Small ribosomal subunit protein uS8 (RPS15A), Bos taurus

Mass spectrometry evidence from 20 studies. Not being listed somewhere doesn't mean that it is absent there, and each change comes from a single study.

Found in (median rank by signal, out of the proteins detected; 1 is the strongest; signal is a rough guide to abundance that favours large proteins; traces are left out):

myoblasts — #130 of 4800 (1 study)
soft palate epithelial cells (Bos taurus with Foot-and-mouth disease virus) — #140 of 2400 (1 study)
endometrial epithelial cells — #210 of 1700 (1 study)
granulosa cells — #350 of 4100 (1 study)
MDBK cells (Bos taurus with Caprine alphaherpesvirus 1) — #360 of 3100 (1 study)
MDBK cells — #360 of 3100 (1 study)
anterior pituitary — #440 of 3800 (1 study)
submandibular gland — #410 of 3100 (1 study)
rumen epithelium — #690 of 3000 (1 study)
peripheral blood lymphocytes — #570 of 1900 (1 study)
kidney — #1300 of 5200 (1 study)
liver — #500 of 720 (1 study)
cumulus cells — #900 of 2100 (1 study)
arcuate nucleus — #1300 of 4300 (1 study)
corpus luteum — #920 of 1700 (1 study)
blastocyst — #1100 of 2000 (1 study)
testis — #1900 of 4400 (1 study)

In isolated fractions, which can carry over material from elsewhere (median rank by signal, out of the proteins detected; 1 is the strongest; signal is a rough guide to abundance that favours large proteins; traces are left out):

uterine fluid, extracellular vesicles — #220 of 1600 (2 studies, 210 to 230)

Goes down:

estrous cycle day 8-12 vs day 5-7 [corpus luteum of German Fleckvieh dairy cows]: 2× (n=8)
conventional differentiation medium vs undifferentiated myoblasts in myoblast medium [primary bovine myoblast lines derived from skeletal muscle and expanded in culture]: 1.9× (n=2)

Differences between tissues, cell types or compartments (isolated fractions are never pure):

endometrium vs oviduct [Bos taurus decellularized extracellular matrix]: 1.8× lower (n=10)
outer cortex region 1 vs outer cortex region 2 [insoluble fraction of lens cortex fiber cells from bovine lenses]: 2.8× higher (n=4)